Proteins secreted into serum-free medium by human hTERT RPE-1 retinal pigment epithelial cells (1 to 206 of 413)

Conditioned medium was collected from confluent wild-type hTERT RPE-1 cells, a telomerase-immortalized human retinal pigment epithelial line, after 24 hours in serum-free medium containing ascorbate. Ascorbate is a cofactor for the prolyl hydroxylases that collagens need to fold and be secreted. The medium was cleared of debris, concentrated and analysed by tandem-mass-tag proteomics.

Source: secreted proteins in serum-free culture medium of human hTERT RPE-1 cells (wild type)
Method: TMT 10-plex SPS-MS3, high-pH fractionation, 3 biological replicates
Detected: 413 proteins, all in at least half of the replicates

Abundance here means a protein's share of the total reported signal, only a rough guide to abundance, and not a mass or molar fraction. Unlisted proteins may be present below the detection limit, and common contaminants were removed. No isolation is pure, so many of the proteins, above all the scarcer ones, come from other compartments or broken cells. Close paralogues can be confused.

FN1 (Fibronectin) [A0A024R462]: 40000 ppm; MMP2 (72 kDa gelatinase) [A0A024R6R4]: 36000 ppm; A0A384MDM4 (Epididymis secretory sperm binding protein): 31000 ppm; COL12A1 (Collagen alpha-1(XII) chain) [Q99715]: 20000 ppm; IGFBP7 (Insulin-like growth factor-binding protein 7) [Q16270]: 19000 ppm; FLNA (Filamin-A) [P21333]: 17000 ppm; QSOX1 (Sulfhydryl oxidase 1) [O00391]: 17000 ppm; SERPINE1 (Serpin peptidase inhibitor, clade E (Nexin, plasminogen activator inhibitor type 1), member 1, isoform CRA_b) [A0A024QYT5]: 15000 ppm; PXDN (Peroxidasin homolog) [Q92626]: 15000 ppm; CLSTN1 (Calsyntenin-1) [O94985]: 13000 ppm; AGRN (Agrin) [O00468]: 13000 ppm; FSTL1 (Follistatin-related protein 1) [Q12841]: 12000 ppm; TGFBI (Transforming growth factor-beta-induced protein ig-h3) [A0A0S2Z4Q2]: 11000 ppm; TIMP2 (Metalloproteinase inhibitor 2) [P16035]: 11000 ppm.
LAMB1 (Laminin subunit beta-1) [G3XAI2]: 11000 ppm; hCG_40889 (HCG40889, isoform CRA_b) [A0A024R962]: 10000 ppm; SEMA7A (Semaphorin-7A) [O75326]: 10000 ppm; ACTN4 (Actinin alpha 4 isoform 1) [A0A0S2Z3G9]: 9900 ppm; SPARC (Osteonectin) [D3DQH8]: 9100 ppm; HEL-S-30 (Pyruvate kinase) [V9HWB8]: 9000 ppm; HEL113 (Vimentin) [V9HWE1]: 8600 ppm; PSAP (Prosaposin) [P07602]: 8600 ppm; LAMA4 (Laminin, alpha 4, isoform CRA_b) [H0UI49]: 8500 ppm; LAMC1 (Laminin subunit gamma-1) [P11047]: 8400 ppm; ENO1 (Alpha-enolase) [P06733]: 7900 ppm; STC2 (STC2 protein) [Q6FHC9]: 7900 ppm; THBS1 (Thrombospondin-1) [P07996]: 7500 ppm; MSN (Moesin) [P26038]: 7400 ppm.
A8K7Q1 (Nucleobindin-1): 6600 ppm; ALCAM (CD166 antigen) [Q13740]: 6500 ppm; LGALS3BP (Galectin-3-binding protein) [Q08380]: 6500 ppm; CDH2 (Cadherin-2) [P19022]: 6400 ppm; B4E0X1 (Beta-2-microglobulin): 6200 ppm; VCL (Vinculin) [P18206]: 6100 ppm; EFEMP1 (EGF containing fibulin-like extracellular matrix protein 1 isoform 1) [A0A0S2Z4F1]: 6100 ppm; SPOCK1 (Testican-1) [Q08629]: 5700 ppm; A8K335 (Folate gamma-glutamyl hydrolase): 5400 ppm; GAPDH (Glyceraldehyde-3-phosphate dehydrogenase) [P04406]: 5400 ppm; MYH9 (Myosin, heavy polypeptide 9, non-muscle, isoform CRA_a) [A0A024R1N1]: 5200 ppm; LTBP1 (Latent-transforming growth factor beta-binding protein 1) [Q14766]: 5000 ppm; HEL-S-68p (Phosphoglycerate kinase) [V9HWF4]: 4900 ppm; RELN (Reelin) [J3KQ66]: 4900 ppm.
HEL-S-130P (Cathepsin D) [V9HWI3]: 4900 ppm; YWHAZ (Epididymis luminal protein 4) [D0PNI1]: 4800 ppm; CLSTN2 (Calsyntenin-2) [Q9H4D0]: 4700 ppm; ACTN1 (Alpha-actinin cytoskeletal isoform) [A0A024R694]: 4600 ppm; SFRP1 (Secreted frizzled-related protein 1) [Q8N474]: 4500 ppm; A0A140VJC8 (Amyloid-beta A4 protein): 4400 ppm; CPA4 (Carboxypeptidase A4) [A4D1M3]: 4300 ppm; HSPG2 (Basement membrane-specific heparan sulfate proteoglycan core protein) [P98160]: 4200 ppm; NRP1 (Neuropilin-1) [O14786]: 4100 ppm; ALDOA (Fructose-bisphosphate aldolase) [J3KPS3]: 4100 ppm; EEF2 (Elongation factor 2) [P13639]: 4100 ppm; PPIB (Peptidyl-prolyl cis-trans isomerase B) [P23284]: 4000 ppm; TPI1 (Triosephosphate isomerase) [P60174]: 4000 ppm; INHBA (Inhibin beta A chain) [P08476]: 3900 ppm.
CCL2 (C-C motif chemokine 2) [P13500]: 3900 ppm; PFN1 (Profilin-1) [P07737]: 3900 ppm; PLTP (Phospholipid transfer protein, isoform CRA_c) [B3KUE5]: 3800 ppm; B3KQQ9 (cDNA PSEC0048 fis, clone NT2RP2000028, highly similar to Serine protease 23): 3800 ppm; B2R5M9 (Procollagen-lysine 5-dioxygenase): 3800 ppm; BMP1 (Bone morphogenetic protein 1) [P13497]: 3600 ppm; CTSC (Dipeptidyl peptidase 1) [P53634]: 3600 ppm; P4HB (Protein disulfide-isomerase) [A0A024R8S5]: 3500 ppm; B2R7T2 (Transforming growth factor beta): 3500 ppm; LDHB (L-lactate dehydrogenase) [A0A5F9ZHM4]: 3500 ppm; HEXB (Beta-hexosaminidase subunit beta) [P07686]: 3500 ppm; LOXL2 (Lysyl oxidase homolog 2) [Q9Y4K0]: 3500 ppm; APLP2 (Amyloid beta precursor like protein 2) [Q06481]: 3500 ppm; TAGLN2 (Transgelin-2) [P37802]: 3300 ppm.
TKT (Transketolase) [P29401]: 3300 ppm; GALNT2 (Polypeptide N-acetylgalactosaminyltransferase) [A0A1L7NY41]: 3300 ppm; HEL-S-34 (Epididymis secretory protein Li 34) [D9IAI1]: 3300 ppm; SDF4 (Stromal cell derived factor 4, isoform CRA_c) [A0A024R084]: 3300 ppm; PLAU (Urokinase-type plasminogen activator) [A0A024QZM9]: 3200 ppm; NID2 (Nidogen-2) [Q14112]: 3200 ppm; C1R (Complement subcomponent C1r) [B4DPQ0]: 3200 ppm; GALNT10 (Polypeptide N-acetylgalactosaminyltransferase 10) [Q86SR1]: 3100 ppm; A0A384MQX1 (Epididymis secretory sperm binding protein): 3100 ppm; A0A384NPH9 (Glypican-1): 3100 ppm; SERPINB2 (Plasminogen activator inhibitor 2) [P05120]: 3000 ppm; HEL-S-99n (Calreticulin) [V9HW88]: 3000 ppm; NPC2 (Epididymal secretory protein E1) [G3V3D1]: 3000 ppm; FBN2 (Fibrillin-2) [P35556]: 2900 ppm.
SERPINE2 (Glia-derived nexin) [P07093]: 2900 ppm; CFL1 (Cofilin, non-muscle isoform) [E9PK25]: 2900 ppm; TALDO1 (Transaldolase) [P37837]: 2900 ppm; HTRA1 (Serine protease HTRA1) [Q92743]: 2900 ppm; TGOLN2 (Trans-Golgi network integral membrane protein 2) [A0A5H1ZRP2]: 2800 ppm; B4DLV7 (Rab GDP dissociation inhibitor): 2800 ppm; B4DR52 (Histone H2B): 2800 ppm; B3KQF4 (Metalloproteinase inhibitor 1): 2800 ppm; HEL-S-2 (Epididymis secretory protein Li 2) [A0A0K0K1J1]: 2800 ppm; FLNB (Filamin B, beta (Actin binding protein 278), isoform CRA_a) [A0A024R321]: 2800 ppm; LDHA (L-lactate dehydrogenase A chain) [P00338]: 2700 ppm; PTX3 (Pentraxin-related protein PTX3) [P26022]: 2600 ppm; A0A384MR27 (Galectin): 2600 ppm; DAG1 (Alpha-dystroglycan) [A0A024R2W4]: 2600 ppm.
A8K9C4 (Elongation factor 1-alpha): 2600 ppm; TUBB (Tubulin beta chain) [P07437]: 2600 ppm; PLAT (Plasminogen activator) [B8ZX62]: 2600 ppm; A0A384MTY2 (Epididymis secretory sperm binding protein): 2600 ppm; B4DPP6 (cDNA FLJ54371, highly similar to Serum albumin): 2600 ppm; CCN1 (CCN family member 1) [O00622]: 2600 ppm; HSP90AB1 (Heat shock protein 90kDa alpha (Cytosolic), class B member 1, isoform CRA_a) [A0A024RD80]: 2500 ppm; UBE1 (Ubiquitin-activating enzyme E1) [A0A024R1A3]: 2500 ppm; EXT2 (Exostoses (Multiple) 2, isoform CRA_a) [D3DR24]: 2500 ppm; A0A140VJI7 (Testicular tissue protein Li 61): 2500 ppm; TXNRD1 (Thioredoxin reductase 1, cytoplasmic) [Q16881]: 2400 ppm; PLS3 (Plastin-3) [P13797]: 2400 ppm; A8K486 (Peptidyl-prolyl cis-trans isomerase): 2300 ppm; NUCB2 (Nucleobindin-2) [P80303]: 2300 ppm.
AXL (Tyrosine-protein kinase receptor UFO) [P30530]: 2300 ppm; CLTC (Clathrin heavy chain) [A0A087WVQ6]: 2300 ppm; GOLM1 (Golgi membrane protein 1) [Q8NBJ4]: 2200 ppm; C3 (Complement C3) [P01024]: 2200 ppm; MDH1 (Malate dehydrogenase, cytoplasmic) [P40925]: 2200 ppm; MET (HGF/SF receptor) [A0A024R728]: 2200 ppm; ADAM9 (Disintegrin and metalloproteinase domain-containing protein 9) [Q13443]: 2200 ppm; CD44 (CD44 antigen) [P16070]: 2200 ppm; A0A384NKS6 (Clusterin): 2200 ppm; B2R983 (Glutathione-dependent dehydroascorbate reductase): 2100 ppm; ATRN (Attractin) [O75882]: 2100 ppm; COL1A1 (Collagen alpha-1(I) chain) [P02452]: 2100 ppm; A8K7E0 (Biglycan): 2000 ppm; B4GALT1 (Beta-1,4-galactosyltransferase 1) [P15291]: 2000 ppm.
CTSA (Carboxypeptidase) [X6R8A1]: 2000 ppm; FUCA2 (Plasma alpha-L-fucosidase) [Q9BTY2]: 2000 ppm; MDH2 (Malate dehydrogenase) [A0A024R4K3]: 2000 ppm; PCNA (Proliferating cell nuclear antigen) [P12004]: 2000 ppm; CLIC1 (Chloride intracellular channel protein 1) [O00299]: 2000 ppm; HEL112 (40S ribosomal protein S27a) [B2RDW1]: 2000 ppm; A0A384N679 (Epididymis secretory sperm binding protein): 1900 ppm; B4DJ30 (cDNA FLJ61290, highly similar to Neutral alpha-glucosidase AB): 1900 ppm; HSPA13 (Heat shock 70 kDa protein 13) [P48723]: 1900 ppm; NME1-NME2 (Nucleoside diphosphate kinase) [Q32Q12]: 1900 ppm; SOD1 (Superoxide dismutase [Cu-Zn]) [P00441]: 1900 ppm; IGFBP3 (Insulin-like growth factor-binding protein 3) [P17936]: 1800 ppm; FAM3C (Protein FAM3C) [Q92520]: 1800 ppm; NID1 (Nidogen-1) [P14543]: 1800 ppm.
CCBE1 (Collagen and calcium-binding EGF domain-containing protein 1) [Q6UXH8]: 1800 ppm; PRG1 (Proteoglycan 1, secretory granule, isoform CRA_a) [A0A024QZL1]: 1800 ppm; CCN3 (CCN family member 3) [P48745]: 1700 ppm; COL11A1 (Collagen, type XI, alpha 1, isoform CRA_c) [D3DT72]: 1700 ppm; PROS1 (Vitamin K-dependent protein S) [A0A0S2Z4L3]: 1700 ppm; PRDX2 (Peroxiredoxin-2) [P32119]: 1700 ppm; B4DH02 (Heat shock 70 kDa protein 4): 1700 ppm; B4DVA7 (Beta-hexosaminidase): 1700 ppm; PGD (6-phosphogluconate dehydrogenase, decarboxylating) [P52209]: 1700 ppm; COL4A2 (Collagen, type IV, alpha 2, isoform CRA_a) [A0A024RDW8]: 1600 ppm; A0A140VJW2 (Stathmin): 1600 ppm; PGAM1 (Phosphoglycerate mutase) [Q6FHU2]: 1600 ppm; TPM4 (Tropomyosin alpha-4 chain) [A0A2R8Y5V9]: 1600 ppm; VASN (Vasorin) [Q6EMK4]: 1600 ppm.
GPI (Glucose-6-phosphate isomerase) [A0A2U3TZU2]: 1600 ppm; MYL6 (Myosin light polypeptide 6) [B7Z6Z4]: 1600 ppm; HEL-S-269 (Protein disulfide-isomerase) [V9HVY3]: 1600 ppm; PLOD3 (Multifunctional procollagen lysine hydroxylase and glycosyltransferase LH3) [O60568]: 1600 ppm; CALM2 (Calmodulin) [E7EMB3]: 1600 ppm; GAS6 (Growth arrest-specific protein 6) [Q14393]: 1600 ppm; RAN (GTP-binding nuclear protein Ran) [J3KQE5]: 1600 ppm; ARTS-1 (Aminopeptidase) [A0A024RAR8]: 1600 ppm; B2R6J2 (cDNA, FLJ92973, highly similar to Homo sapiens villin 2 (ezrin) (VIL2), mRNA): 1500 ppm; PSMA3 (Proteasome subunit alpha type-3) [P25788]: 1500 ppm; C4A (C4a anaphylatoxin) [A0A0G2JPR0]: 1500 ppm; AHCY (Adenosylhomocysteinase) [P23526]: 1500 ppm; TMSB10 (Thymosin, beta 10, isoform CRA_a) [D6W5K2]: 1500 ppm; HEL-S-22 (GST class-pi) [V9HWE9]: 1500 ppm.
EEF1G (Elongation factor 1-gamma) [P26641]: 1500 ppm; GLNC1 (Globin C1) [A0A1K0GXZ1]: 1500 ppm; IGFBP6 (Insulin-like growth factor-binding protein 6) [P24592]: 1500 ppm; TGFB1 (Transforming growth factor beta) [A0A024R0P8]: 1500 ppm; PRDX1 (Peroxiredoxin-1) [Q06830]: 1500 ppm; B2RBR9 (cDNA, FLJ95650, highly similar to Homo sapiens karyopherin (importin) beta 1 (KPNB1), mRNA): 1400 ppm; AKR1B1 (Aldo-keto reductase family 1 member B1) [P15121]: 1400 ppm; HLA-C (HLA class I histocompatibility antigen, C alpha chain) [P10321]: 1400 ppm; RRBP1 (Ribosome-binding protein 1) [Q9P2E9]: 1400 ppm; KRT8 (Keratin, type II cytoskeletal 8) [P05787]: 1400 ppm; STC1 (Stanniocalcin-1) [P52823]: 1400 ppm; DKK3 (Dickkopf-related protein 3) [F6SYF8]: 1400 ppm; B3GNT6 (Beta-1,4-glucuronyltransferase 1) [A0A024R5F9]: 1400 ppm; WASHC4 (WASH complex subunit 4) [A0A087X256]: 1400 ppm.
CDH6 (Cadherin-6) [P55285]: 1400 ppm; FAM20C (Extracellular serine/threonine protein kinase FAM20C) [Q8IXL6]: 1400 ppm; B2RDY9 (Adenylyl cyclase-associated protein): 1300 ppm; UCHL1 (Ubiquitin carboxyl-terminal hydrolase) [D6R956]: 1300 ppm; HEL-S-129m (Epididymis secretory sperm binding protein Li 129m) [A0A0K0K1L8]: 1300 ppm; PSMA6 (Proteasome subunit alpha type) [G3V5Z7]: 1300 ppm; HEL-S-276 (Proteasome subunit alpha type) [A0A0K0K1K4]: 1200 ppm; ADAMTSL1 (ADAMTS-like protein 1) [Q8N6G6]: 1200 ppm; FSTL3 (Follistatin-like 3 (Secreted glycoprotein), isoform CRA_a) [A0A024R1Y8]: 1200 ppm; NPM1 (Nucleophosmin) [P06748]: 1200 ppm; A8K2H4 (Cathepsin B): 1200 ppm; FLNC (Filamin-C) [Q14315]: 1100 ppm; Q7Z528 (Integral membrane protein 2): 1100 ppm; TXN (Thioredoxin) [P10599]: 1100 ppm.
NCL (Nucleolin) [P19338]: 1100 ppm; PGM1 (Phosphoglucomutase-1) [A0A3B3ITK7]: 1100 ppm; CSF1 (Macrophage colony-stimulating factor 1) [A0A024R0A1]: 1100 ppm; okuribin (Nuclear envelope protein okuribin) [A3KC71]: 1100 ppm; B2RA03 (cDNA, FLJ94640, highly similar to Homo sapiens keratin 18 (KRT18), mRNA): 1100 ppm; CYCS (Cytochrome c) [G4XXL9]: 1100 ppm; PAM (Peptidyl-glycine alpha-amidating monooxygenase) [P19021]: 1000 ppm; SH3BGRL3 (SH3 domain binding glutamic acid-rich protein like 3, isoform CRA_a) [D3DPK5]: 1000 ppm; PRNP (Major prion protein) [O75942]: 1000 ppm; MAP4 (Microtubule-associated protein) [E7EVA0]: 1000 ppm.

Extracellular matrix and secreted proteins lead the list: fibronectin, the gelatinase MMP2, collagen XII, IGFBP7, laminins, agrin and peroxidasin. Cytoskeletal and glycolytic proteins such as filamin-A, vimentin, pyruvate kinase and enolase also appear, likely from cells that lysed or shed material during the collection period.